**Equus caballus Glycogen debranching enzyme (AGL)**

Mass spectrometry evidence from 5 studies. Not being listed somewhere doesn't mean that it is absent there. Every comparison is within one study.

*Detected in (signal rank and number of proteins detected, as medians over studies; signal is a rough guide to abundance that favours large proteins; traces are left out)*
right ventricle; #74 of 4600 (1 study)
right atrium; #76 of 3900 (2 studies, 68 to 83)
left ventricle; #76 of 3600 (2 studies, 73 to 78)
left atrium; #93 of 3100 (3 studies, 90 to 130)
articular cartilage; #1800 of 3000 (1 study)
deep digital flexor tendon; #2600 of 3900 (1 study)

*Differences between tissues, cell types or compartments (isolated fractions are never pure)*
Equus caballus; deep digital flexor tendon vs common digital extensor tendon: 1.8x higher (n=19)